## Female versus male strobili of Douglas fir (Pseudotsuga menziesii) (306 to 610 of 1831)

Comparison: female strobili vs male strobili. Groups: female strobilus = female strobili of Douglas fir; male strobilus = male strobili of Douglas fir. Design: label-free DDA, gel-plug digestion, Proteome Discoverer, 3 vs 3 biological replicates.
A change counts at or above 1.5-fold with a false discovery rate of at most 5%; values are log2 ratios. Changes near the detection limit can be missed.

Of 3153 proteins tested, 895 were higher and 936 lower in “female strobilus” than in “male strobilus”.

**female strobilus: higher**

| id | protein name | log2 ratio | q |
| --- | --- | --- | --- |
| PSME_00034626-RA | probable methyltransferase PMT17 isoform X1 | +3.5 | 9e-06 |
| PSME_00006859-RA | ubiquitin carboxyl-terminal hydrolase 13 isoform X1 | +3.5 | 0.007 |
| PSME_00046314-RA | 50S ribosomal protein L18, chloroplast precursor, putative | +3.5 | 7e-05 |
| PSME_00035254-RA | probable non-specific lipid-transfer protein 3 | +3.4 | 0.0003 |
| PSME_00007346-RA | DNA-directed RNA polymerase II subunit RPB2 | +3.4 | 0.0005 |
| PSME_00044839-RA | benzyl alcohol O-benzoyltransferase | +3.4 | 0.0002 |
| PSME_00007880-RA | phosphoribulokinase, chloroplastic | +3.4 | 1e-05 |
| PSME_00044223-RA | cinnamoyl-CoA reductase 1 | +3.4 | 2e-06 |
| PSME_00014613-RA | DNA replication licensing factor MCM6 | +3.4 | 9e-06 |
| PSME_00014087-RA | photosystem II 47 kDa protein (chloroplast) | +3.4 | 2e-05 |
| PSME_00015956-RA | photosystem II stability/assembly factor HCF136, chloroplastic-like isoform X1 | +3.4 | 0.0002 |
| PSME_00002845-RA | protein SRG1 | +3.3 | 1e-05 |
| PSME_00050407-RA | ribulose bisphosphate carboxylase small chain, chloroplastic-like | +3.3 | 0.0002 |
| PSME_00011666-RA | Senescence/dehydration-associated protein-related isoform 3 | +3.3 | 0.0003 |
| PSME_00050316-RA | flavonol synthase/flavanone 3-hydroxylase-like | +3.3 | 8e-05 |
| PSME_00012989-RA | photosystem II protein D2 (chloroplast) | +3.3 | 5e-06 |
| PSME_00000946-RA | 4-hydroxy-3-methylbut-2-en-1-yl diphosphate synthase, chloroplastic | +3.3 | 3e-05 |
| PSME_00003195-RA | photosystem II 44 kDa protein (chloroplast) | +3.2 | 2e-05 |
| PSME_00007060-RA |  | +3.2 | 8e-05 |
| PSME_00011577-RA | GDSL esterase/lipase At2g04570-like | +3.2 | 3e-06 |
| PSME_00024453-RA | linoleate 13S-lipoxygenase 2-1, chloroplastic-like, partial | +3.2 | 3e-05 |
| PSME_00035674-RA | protein HHL1, chloroplastic-like isoform X2 | +3.2 | 3e-05 |
| PSME_00048085-RA | acetylglutamate kinase, chloroplastic isoform X3 | +3.2 | 3e-05 |
| PSME_00046790-RA | serine decarboxylase-like | +3.2 | 2e-05 |
| PSME_00052271-RA | 7-deoxyloganetin glucosyltransferase-like | +3.2 | 0.0001 |
| PSME_00052084-RA | photosystem II 22 kDa protein, chloroplastic-like | +3.1 | 0.0003 |
| PSME_00018464-RA | malate dehydrogenase | +3.1 | 3e-05 |
| PSME_00014395-RA | ATPase 10, plasma membrane-type | +3.1 | 0.008 |
| PSME_00022113-RA | diaminopimelate decarboxylase 1, chloroplastic | +3.1 | 0.0002 |
| PSME_00039147-RA | ribulose bisphosphate carboxylase/oxygenase activase, chloroplastic isoform X1 | +3.1 | 4e-05 |
| PSME_00051409-RA | naringenin,2-oxoglutarate 3-dioxygenase-like | +3.1 | 0.007 |
| PSME_00014592-RA | cytochrome P450 77A3 | +3.0 | 0.0005 |
| PSME_00027428-RA |  | +3.0 | 0.0001 |
| PSME_00015628-RA | 60S ribosomal protein L27-3 | +3.0 | 4e-06 |
| PSME_00046694-RA | Rubredoxin-like superfamily protein | +3.0 | 0.0001 |
| PSME_00049875-RA | glucan endo-1,3-beta-glucosidase 13 isoform X1 | +3.0 | 0.0003 |
| PSME_00014591-RA | chlorophyll a-b binding protein CP26, chloroplastic | +3.0 | 6e-06 |
| PSME_00029135-RA | probable linoleate 9S-lipoxygenase 5-like | +3.0 | 2e-05 |
| PSME_00004962-RA | anthocyanidin reductase | +3.0 | 0.0005 |
| PSME_00011278-RA | sedoheptulose-1,7-bisphosphatase, chloroplastic | +3.0 | 5e-05 |
| PSME_00028821-RA | replication protein A 70 kDa DNA-binding subunit B-like | +3.0 | 0.0003 |
| PSME_00032055-RA | glyceraldehyde-3-phosphate dehydrogenase A, chloroplastic-like | +3.0 | 1e-05 |
| PSME_00044770-RA | 40S ribosomal protein S11 isoform X2 | +3.0 | 8e-06 |
| PSME_00038947-RA | chalcone--flavonone isomerase isoform X1 | +3.0 | 1e-05 |
| PSME_00009882-RA | glucose-6-phosphate 1-dehydrogenase, cytoplasmic isoform | +2.9 | 2e-06 |
| PSME_00054524-RA | chlorophyll a-b binding protein 151, chloroplastic | +2.9 | 3e-06 |
| PSME_00006922-RA | N-alpha-acetyltransferase 15, NatA auxiliary subunit-like isoform X2 | +2.9 | 0.001 |
| PSME_00048140-RA | peroxidase 12-like | +2.9 | 2e-05 |
| PSME_00000380-RA | histone H2B-like | +2.9 | 8e-05 |
| PSME_00044973-RA | 60S ribosomal protein L6 | +2.9 | 4e-05 |
| PSME_00020212-RA | guanylate-binding protein 5 | +2.9 | 5e-05 |
| PSME_00028854-RA | not_annotated | +2.9 | 7e-06 |
| PSME_00030246-RA | intron-binding protein aquarius isoform X1 | +2.9 | 0.0002 |
| PSME_00025506-RA | 60S ribosomal protein L8, putative | +2.9 | 8e-05 |
| PSME_00032222-RA | 50S ribosomal protein L13, chloroplastic | +2.9 | 6e-05 |
| PSME_00010533-RA | 60S ribosomal protein L18-2-like | +2.9 | 6e-06 |
| PSME_00003233-RA | pheophytinase, chloroplastic | +2.8 | 8e-05 |
| PSME_00016621-RA | 60S ribosomal protein L17-2-like isoform X1 | +2.8 | 1e-05 |
| PSME_00056454-RA | chlorophyll a-b binding protein of LHCII type 1-like | +2.8 | 6e-06 |
| PSME_00005904-RA | GRF1-interacting factor 1-like isoform X1 | +2.8 | 8e-05 |
| PSME_00020959-RA | nucleolar protein 16 | +2.8 | 0.0002 |
| PSME_00004027-RA | 30S ribosomal protein S1, chloroplastic-like isoform X3 | +2.8 | 0.0002 |
| PSME_00040095-RA | long-chain-alcohol oxidase FAO4A-like | +2.8 | 0.005 |
| PSME_00010872-RA | protease Do-like 9 | +2.7 | 0.02 |
| PSME_00029563-RA | ATP synthase CF1 alpha chain (chloroplast) | +2.7 | 6e-06 |
| PSME_00006946-RA | caffeoyl-CoA O-methyltransferase | +2.7 | 0.003 |
| PSME_00034908-RA | probable methyltransferase PMT26 | +2.7 | 0.006 |
| PSME_00002671-RA | 60S ribosomal protein L23a-like | +2.7 | 3e-05 |
| PSME_00004734-RA | polyamine oxidase | +2.7 | 0.003 |
| PSME_00052158-RA | glutathione S-transferase U17-like | +2.7 | 0.0005 |
| PSME_00013096-RA | 2-oxoglutarate dehydrogenase, mitochondrial-like | +2.7 | 0.0003 |
| PSME_00006860-RA | ubiquitin carboxyl-terminal hydrolase 13 isoform X1 | +2.7 | 0.007 |
| PSME_00032965-RA | protease Do-like 7 isoform X2 | +2.7 | 0.0002 |
| PSME_00017404-RA | germin-like protein subfamily 2 member 1 | +2.7 | 0.001 |
| PSME_00009635-RA | glutathione S-transferase F10-like | +2.6 | 7e-05 |
| PSME_00021405-RA | uridylyltransferase-related family protein | +2.6 | 0.001 |
| PSME_00050341-RA | photosystem I reaction center subunit VI, chloroplastic | +2.6 | 0.0002 |
| PSME_00025038-RA | abietadienol/abietadienal oxidase-like | +2.6 | 0.0008 |
| PSME_00034627-RA | probable methyltransferase PMT18 isoform X2 | +2.6 | 5e-05 |
| PSME_00040254-RA | 1-aminocyclopropane-1-carboxylate oxidase | +2.6 | 0.001 |
| PSME_00044892-RA | splicing factor 3B subunit 3 | +2.6 | 5e-05 |
| PSME_00029325-RA | strictosidine synthase 1-like | +2.6 | 8e-05 |
| PSME_00005604-RA | asparagine synthetase | +2.6 | 0.0002 |
| PSME_00032528-RA | 60S ribosomal protein L36-2-like | +2.6 | 0.0003 |
| PSME_00019185-RA | ferredoxin--NADP reductase, leaf isozyme, chloroplastic | +2.6 | 1e-05 |

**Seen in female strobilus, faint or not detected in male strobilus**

| gene or accession | name | replicates detected |
| --- | --- | --- |
| PSME_00040415-RA | ATP-dependent RNA helicase-like protein DB10 | 3/3 |
| PSME_00025131-RA | uncharacterized acetyltransferase At3g50280-like | 3/3 |
| PSME_00009861-RA | 31 kDa ribonucleoprotein, chloroplastic | 3/3 |
| PSME_00032578-RA | cinnamoyl-CoA reductase 1-like | 3/3 |
| PSME_00013739-RA | tubulin-folding cofactor D | 3/3 |
| PSME_00005765-RA | putative chromatin-remodeling complex ATPase chain | 3/3 |
| PSME_00027058-RA | extensin-2-like | 3/3 |
| PSME_00003897-RA | protein argonaute 10, partial | 3/3 |
| PSME_00030926-RA | uncharacterized oxidoreductase At1g06690, chloroplastic | 3/3 |
| PSME_00049106-RA | 60S ribosomal protein L3 | 3/3 |
| PSME_00051116-RA | delta(3,5)-Delta(2,4)-dienoyl-CoA isomerase, mitochondrial-like | 3/3 |
| PSME_00035206-RA | NAD-dependent epimerase/dehydratase family protein | 3/3 |
| PSME_00005764-RA | alpha,alpha-trehalose-phosphate synthase | 3/3 |
| PSME_00014932-RA | caffeoylshikimate esterase | 3/3 |
| PSME_00013827-RA | naringenin,2-oxoglutarate 3-dioxygenase isoform X2 | 3/3 |
| PSME_00006963-RA | DNA (cytosine-5)-methyltransferase 1-like isoform X2 | 3/3 |
| PSME_00029466-RA | kaurene synthase | 3/3 |
| PSME_00043024-RA | isoflavone reductase-like protein | 3/3 |
| PSME_00008087-RA | LOW QUALITY PROTEIN: probable alanine--tRNA ligase, chloroplastic | 3/3 |
| PSME_00052011-RA | hydroquinone glucosyltransferase-like | 3/3 |
| PSME_00029973-RA | scopoletin glucosyltransferase | 3/3 |
| PSME_00037687-RA | probable histone H2B.3 | 3/3 |
| PSME_00002680-RA | hydroquinone glucosyltransferase-like | 3/3 |
| PSME_00048172-RA | citrin precursor | 3/3 |
| PSME_00046692-RA | LOW QUALITY PROTEIN: putative amidase C869.01 | 3/3 |
| PSME_00003939-RA | prolycopene isomerase, chloroplastic | 3/3 |
| PSME_00053340-RA | alpha,alpha-trehalose-phosphate synthase | 3/3 |
| PSME_00009192-RA | Coatomer subunit beta-1 | 3/3 |
| PSME_00009432-RA | histone H2B.3 | 3/3 |
| PSME_00020416-RA | purple acid phosphatase 23 | 3/3 |
| PSME_00055191-RA | not_annotated | 3/3 |
| PSME_00055366-RA | glycine-rich RNA-binding, abscisic acid-inducible protein isoform X1 | 3/3 |
| PSME_00037875-RA | protein DJ-1 homolog B | 3/3 |
| PSME_00031310-RA | Putative pterin-4-alpha-carbinolamine dehydratase | 3/3 |
| PSME_00013056-RA | cleavage and polyadenylation specificity factor subunit 3-I | 3/3 |
| PSME_00032742-RA | DNA binding protein | 3/3 |
| PSME_00017689-RA | pathogenesis-related protein 1-like protein | 3/3 |
| PSME_00030720-RA | Chain A family protein | 3/3 |
| PSME_00002333-RA | probable carboxylesterase 15 | 3/3 |
| PSME_00028698-RA | psbP domain-containing protein 6, chloroplastic | 3/3 |
| PSME_00054095-RA | phytoene dehydrogenase, chloroplastic/chromoplastic-like isoform X1 | 3/3 |
| PSME_00049513-RA | growth-regulating factor | 3/3 |
| PSME_00010306-RA | phosphoenolpyruvate carboxykinase | 3/3 |
| PSME_00041357-RA | Histone superfamily protein | 3/3 |
| PSME_00038090-RA | probable carboxylesterase 15 | 3/3 |
| PSME_00004982-RA | beta-glucosidase 24-like | 3/3 |
| PSME_00054246-RA | protein fluG isoform X2 | 3/3 |
| PSME_00036672-RA | putative amidase C869.01-like isoform X3 | 3/3 |
| PSME_00034041-RA | 5-methyltetrahydropteroyltriglutamate--homocysteine methyltransferase | 3/3 |
| PSME_00044806-RA | thioredoxin X, chloroplastic | 3/3 |

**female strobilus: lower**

| id | name | log2 ratio | q |
| --- | --- | --- | --- |
| PSME_00005278-RA | Ferritin 4 isoform 1 | -3.6 | 2e-05 |
| PSME_00039818-RA | stress-related protein-like | -3.6 | 6e-05 |
| PSME_00047660-RA | hyoscyamine 6-dioxygenase-like | -3.6 | 0.0002 |
| PSME_00026047-RA | disease resistance response protein 206 | -3.6 | 5e-06 |
| PSME_00025314-RA | 3-ketoacyl-CoA thiolase 2, peroxisomal | -3.6 | 1e-05 |
| PSME_00048930-RA | 21 kDa protein | -3.6 | 0.0001 |
| PSME_00003132-RA | stem-specific protein TSJT1 | -3.5 | 8e-05 |
| PSME_00003915-RA | ENOYL-ACP REDUCTASE 1 family protein | -3.5 | 6e-05 |
| PSME_00044511-RA | UBP1-associated protein 2C | -3.5 | 2e-05 |
| PSME_00009118-RA | embryonic protein DC-8 isoform X1 | -3.5 | 2e-06 |
| PSME_00005982-RA | peroxygenase 1 | -3.5 | 0.0004 |
| PSME_00028941-RA | low-temperature-induced cysteine proteinase | -3.5 | 1e-05 |
| PSME_00029137-RA | not_annotated | -3.4 | 0.001 |
| PSME_00016764-RA | universal stress protein A-like protein | -3.4 | 3e-05 |
| PSME_00031473-RA | clathrin interactor EPSIN 2 isoform X3 | -3.4 | 0.003 |
| PSME_00020007-RA | haloacid dehalogenase-like hydrolase family protein | -3.4 | 0.001 |
| PSME_00019403-RA | GDSL esterase/lipase At2g42990-like | -3.4 | 0.0002 |
| PSME_00014255-RA | GDSL esterase/lipase At4g01130 isoform X1 | -3.4 | 7e-06 |
| PSME_00000494-RA | probable aminotransferase TAT2 isoform X2 | -3.4 | 4e-05 |
| PSME_00055775-RA | cytochrome P450 703A2 | -3.3 | 0.0003 |
| PSME_00022708-RA | lysosomal Pro-X carboxypeptidase-like | -3.3 | 1e-05 |
| PSME_00056929-RA | alpha-1,4-glucan-protein synthase | -3.3 | 1e-05 |
| PSME_00041395-RA |  | -3.3 | 0.004 |
| PSME_00000104-RA | glutamate decarboxylase 1 | -3.3 | 2e-05 |
| PSME_00038868-RA | beta-ureidopropionase | -3.2 | 0.0007 |
| PSME_00013966-RA | Aspartic proteinase Asp1 precursor, putative | -3.2 | 0.001 |
| PSME_00024503-RA | 4-coumarate--CoA ligase-like 10 | -3.2 | 0.0004 |
| PSME_00030951-RA | not_annotated | -3.2 | 8e-05 |
| PSME_00007961-RA | anther-specific proline-rich protein APG-like | -3.2 | 0.0001 |
| PSME_00048381-RA | glycine-rich RNA-binding protein 3, mitochondrial-like | -3.1 | 7e-06 |
| PSME_00001895-RA | protein notum homolog isoform X1 | -3.1 | 5e-06 |
| PSME_00023736-RA | pyruvate dehydrogenase E1 component subunit alpha, mitochondrial | -3.1 | 8e-05 |
| PSME_00018254-RA | oleoyl-acyl carrier protein thioesterase, chloroplastic | -3.1 | 4e-06 |
| PSME_00010223-RA | tetraketide alpha-pyrone reductase 2-like | -3.1 | 6e-06 |
| PSME_00014939-RA | Eukaryotic aspartyl protease family protein, putative isoform 1 | -3.1 | 0.0001 |
| PSME_00027902-RA |  | -3.0 | 3e-05 |
| PSME_00032976-RA | putative quinone-oxidoreductase homolog, chloroplastic | -3.0 | 0.004 |
| PSME_00023406-RA | protein STRICTOSIDINE SYNTHASE-LIKE 6 | -3.0 | 0.01 |
| PSME_00007835-RA | thioredoxin H-type-like | -3.0 | 6e-06 |
| PSME_00023538-RA |  | -3.0 | 0.0001 |
| PSME_00036545-RA | rho GDP-dissociation inhibitor 1-like | -3.0 | 6e-06 |
| PSME_00026021-RA | carboxypeptidase Y-like | -3.0 | 8e-06 |
| PSME_00051263-RA | homogentisate 1,2-dioxygenase | -2.9 | 0.0005 |
| PSME_00017189-RA | alpha-galactosidase/alpha-n-acetylgalactosaminidase, putative | -2.9 | 3e-05 |
| PSME_00037609-RA | lipoamide acyltransferase component of branched-chain alpha-keto acid dehydrogenase complex, mitochondrial | -2.9 | 9e-05 |
| PSME_00004026-RA | alanine:glyoxylate aminotransferase 2 family protein | -2.9 | 3e-06 |
| PSME_00004525-RA | LOW QUALITY PROTEIN: protein FAM184A | -2.9 | 0.0003 |
| PSME_00026147-RA | 4-coumarate--CoA ligase-like 7 | -2.8 | 8e-05 |
| PSME_00019312-RA | PI-PLC X domain-containing protein At5g67130 | -2.8 | 8e-05 |
| PSME_00040504-RA | thioredoxin domain-containing protein 9 homolog | -2.8 | 1e-05 |
| PSME_00002639-RA | lactoylglutathione lyase | -2.8 | 3e-06 |
| PSME_00007734-RA | 65-kDa microtubule-associated protein 6 | -2.8 | 4e-06 |
| PSME_00045047-RA | protein YLS2-like | -2.8 | 0.04 |
| PSME_00023405-RA | protein STRICTOSIDINE SYNTHASE-LIKE 6 | -2.8 | 0.001 |
| PSME_00019484-RA | putative eukaryotic translation initiation factor 5-2 | -2.8 | 0.0001 |
| PSME_00027723-RA | aldehyde dehydrogenase family 3 member H1-like isoform X2 | -2.8 | 0.0002 |
| PSME_00000267-RA | xylose isomerase | -2.8 | 1e-05 |
| PSME_00039717-RA | conserved oligomeric Golgi complex subunit 5 | -2.7 | 3e-06 |
| PSME_00014881-RA | plasma membrane-associated cation-binding protein 1 | -2.7 | 5e-06 |
| PSME_00014359-RA | beta-fructofuranosidase, insoluble isoenzyme CWINV1 | -2.7 | 0.001 |
| PSME_00043627-RA | hypersensitive-induced response protein 4 | -2.7 | 5e-05 |
| PSME_00035043-RA | hydroxyacyl-ACP Dehydrase | -2.7 | 2e-06 |
| PSME_00031614-RA | heat shock 70 kDa protein, mitochondrial-like | -2.7 | 7e-06 |
| PSME_00015004-RA |  | -2.7 | 3e-05 |
| PSME_00020382-RA | outer envelope pore protein 16, chloroplastic | -2.7 | 0.001 |
| PSME_00014444-RA | polyadenylate-binding protein RBP47B' isoform X2 | -2.7 | 2e-05 |
| PSME_00025239-RA | protein transport protein SEC23 | -2.7 | 0.0006 |
| PSME_00010853-RA | CO(2)-response secreted protease | -2.6 | 0.0002 |
| PSME_00030271-RA | beta-D-xylosidase 4 | -2.6 | 1e-06 |
| PSME_00053283-RA |  | -2.6 | 0.005 |
| PSME_00029410-RA | Glycosyl hydrolase of Uncharacterized protein function (DUF1680), putative isoform 1 | -2.6 | 8e-06 |
| PSME_00018255-RA | oleoyl-acyl carrier protein thioesterase 2, chloroplastic | -2.6 | 8e-06 |
| PSME_00007238-RA | embryonic protein DC-8-like | -2.6 | 0.0002 |
| PSME_00050287-RA | pyruvate dehydrogenase E1 component subunit alpha-3, chloroplastic | -2.6 | 3e-06 |
| PSME_00001820-RA | probable transaldolase | -2.6 | 2e-05 |
| PSME_00005983-RA | caleosin isoform X1 | -2.6 | 0.01 |
| PSME_00001470-RA | proline synthase co-transcribed bacterial homolog protein isoform X2 | -2.6 | 6e-05 |
| PSME_00038438-RA | zeatin O-glucosyltransferase-like | -2.6 | 0.0004 |
| PSME_00011968-RA | hemiasterlin resistant protein 1 | -2.6 | 0.0003 |
| PSME_00050055-RA | probable NAD(P)H dehydrogenase (quinone) FQR1-like 1 | -2.6 | 7e-06 |
| PSME_00014711-RA | cytochrome b-c1 complex subunit 7-2-like, partial | -2.6 | 0.001 |
| PSME_00031742-RA | COBRA-like protein 7 | -2.5 | 0.0004 |
| PSME_00011481-RA | late embryogenesis abundant protein Lea14-A | -2.5 | 3e-05 |
| PSME_00043791-RA | Tubulin beta-1 chain | -2.5 | 0.02 |
| PSME_00013324-RA | lipase-like PAD4 | -2.5 | 0.002 |

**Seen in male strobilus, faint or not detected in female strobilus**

| id | name | replicates detected |
| --- | --- | --- |
| PSME_00014358-RA | beta-fructofuranosidase, insoluble isoenzyme CWINV1 isoform X1 | 3/3 |
| PSME_00045006-RA | protein STRICTOSIDINE SYNTHASE-LIKE 6 | 3/3 |
| PSME_00031331-RA | alpha-1,4-glucan-protein synthase | 3/3 |
| PSME_00035685-RA | glycoside hydrolase family 79 amino-terminal domain protein | 3/3 |
| PSME_00056597-RA | flavonoid glucosyltransferase | 3/3 |
| PSME_00053956-RA | L-gulonolactone oxidase-like | 3/3 |
| PSME_00009115-RA | heparanase-like protein 3 isoform X1 | 3/3 |
| PSME_00053853-RA | ABA-inducible protein PHV A1-like | 3/3 |
| PSME_00031527-RA | major allergen Pru ar 1 | 3/3 |
| PSME_00025895-RA | probable LRR receptor-like serine/threonine-protein kinase At5g59680 | 3/3 |
| PSME_00003192-RA | EH domain-containing protein 1 | 3/3 |
| PSME_00017692-RA | vacuolar-sorting receptor 6 | 3/3 |
| PSME_00030823-RA | peptide-N4-(N-acetyl-beta-glucosaminyl)asparagine amidase A-like isoform X3 | 3/3 |
| PSME_00005053-RA | 17.1 kDa class II heat shock protein | 3/3 |
| PSME_00040978-RA | UDP-glycosyltransferase 74F1-like | 3/3 |
| PSME_00042919-RA | syntaxin-61-like | 3/3 |
| PSME_00015268-RA | GDSL esterase/lipase At5g45910 | 3/3 |
| PSME_00020389-RA | peroxidase 4-like | 3/3 |
| PSME_00047131-RA | mannan endo-1,4-beta-mannosidase 7-like | 3/3 |
| PSME_00011205-RA | alcohol dehydrogenase 1 | 3/3 |
| PSME_00032338-RA | aldehyde dehydrogenase family 3 member H1-like | 3/3 |
| PSME_00023862-RA | NPL4-like protein 1 | 3/3 |
| PSME_00013419-RA | dirigent protein 22-like | 3/3 |
| PSME_00032893-RA | Periplasmic beta-glucosidase | 3/3 |
| PSME_00019261-RA | protein RST1 | 3/3 |
| PSME_00025051-RA | hypothetical protein GUITHDRAFT_137962 | 3/3 |
| PSME_00032975-RA | putative quinone-oxidoreductase homolog, chloroplastic | 3/3 |
| PSME_00050594-RA | gibberellin 20-oxidase, putative | 3/3 |
| PSME_00009637-RA | glutathione S-transferase F10-like | 3/3 |
| PSME_00022496-RA | alcohol dehydrogenase-like | 3/3 |
| PSME_00001852-RA | apoptosis-inducing factor homolog B-like | 3/3 |
| PSME_00017983-RA | probable xyloglucan endotransglucosylase/hydrolase protein 23 | 3/3 |
| PSME_00026943-RA | late embryogenesis abundant protein D-34-like | 3/3 |
| PSME_00007084-RA | probable glucan 1,3-beta-glucosidase A-like | 3/3 |
| PSME_00016661-RA | EXORDIUM like 2 | 3/3 |
| PSME_00010825-RA | methylcrotonoyl-CoA carboxylase beta chain, mitochondrial | 3/3 |
| PSME_00054209-RA | feruloyl CoA ortho-hydroxylase 2-like | 3/3 |
| PSME_00005054-RA | 17.1 kDa class II heat shock protein | 3/3 |
| PSME_00049328-RA | peroxidase 4-like | 3/3 |
| PSME_00010236-RA | probable glutathione S-transferase | 3/3 |
| PSME_00015051-RA | uncharacterized membrane protein At1g16860-like | 3/3 |
| PSME_00024735-RA | UDP-arabinopyranose mutase 1 | 3/3 |
| PSME_00033470-RA | probable WRKY transcription factor 71 | 3/3 |
| PSME_00002092-RA | heat shock protein 83-like | 3/3 |
| PSME_00051424-RA | Non-specific phospholipase C2 | 3/3 |
| PSME_00041186-RA | protein HOTHEAD-like isoform X1 | 3/3 |
| PSME_00006819-RA | purple acid phosphatase 23 | 3/3 |
| PSME_00054033-RA | protein YLS9-like | 3/3 |
| PSME_00025259-RA | tRNA 2'-phosphotransferase 1 | 3/3 |
| PSME_00006331-RA | 18.1 kDa class I heat shock protein-like | 3/3 |
| PSME_00020622-RA | glutathione S-transferase omega-like 2 isoform X2 | 3/3 |
| PSME_00007671-RA | catalase isozyme 1-like | 3/3 |
| PSME_00032151-RA | probable calcium-binding protein CML50 | 3/3 |
| PSME_00044802-RA | not_annotated | 3/3 |
| PSME_00039570-RA |  | 3/3 |
| PSME_00033350-RA | Proteasome inhibitor-related | 3/3 |
| PSME_00047875-RA | putative phosphatidylglycerol/phosphatidylinositol transfer protein DDB_G0282179 | 3/3 |
| PSME_00003968-RA | expansin-B16 | 3/3 |
| PSME_00011482-RA | alpha-amylase-like | 3/3 |
| PSME_00003670-RA | galactose oxidase | 3/3 |
| PSME_00030435-RA | allantoate deiminase | 3/3 |
| PSME_00036911-RA | protein EXORDIUM-like 2 | 3/3 |
| PSME_00051441-RA | protein NUCLEAR FUSION DEFECTIVE 4-like isoform X1 | 3/3 |
| PSME_00048358-RA | N-carbamoylputrescine amidase | 3/3 |
| PSME_00009082-RA | cyclin-dependent kinase B1-1 | 3/3 |
| PSME_00044461-RA | not_annotated | 3/3 |
| PSME_00032160-RA | rab proteins geranylgeranyltransferase component A 2 isoform X1 | 3/3 |
| PSME_00053276-RA | heterogeneous nuclear ribonucleoprotein 1-like | 3/3 |
| PSME_00042165-RA |  | 3/3 |
| PSME_00028051-RA | outer envelope pore protein 16-2, chloroplastic-like isoform X2 | 3/3 |
| PSME_00020940-RA | small heat shock protein, chloroplastic | 3/3 |
| PSME_00031100-RA | cyclic phosphodiesterase | 3/3 |
| PSME_00022548-RA | metacaspase-9-like | 3/3 |
| PSME_00007587-RA | probable aldo-keto reductase 1-like | 3/3 |
| PSME_00045874-RA | secreted protein | 3/3 |
| PSME_00006287-RA | deoxyhypusine synthase, putative | 3/3 |
| PSME_00047374-RA | Putative arsenical pump-driving ATPase | 3/3 |
| PSME_00000860-RA | glutathione S-transferase L3-like isoform X1 | 3/3 |
| PSME_00025588-RA | citrin precursor | 3/3 |
| PSME_00056585-RA | probable indole-3-acetic acid-amido synthetase GH3.5 | 3/3 |
| PSME_00008761-RA | proline-rich receptor-like protein kinase PERK2 | 3/3 |
| PSME_00011257-RA | actin-like isoform X1 | 3/3 |
| PSME_00005581-RA | probable galactinol--sucrose galactosyltransferase 2 | 3/3 |
| PSME_00000598-RA | putative protease Do-like 14 | 3/3 |
| PSME_00040104-RA | caleosin isoform X1 | 3/3 |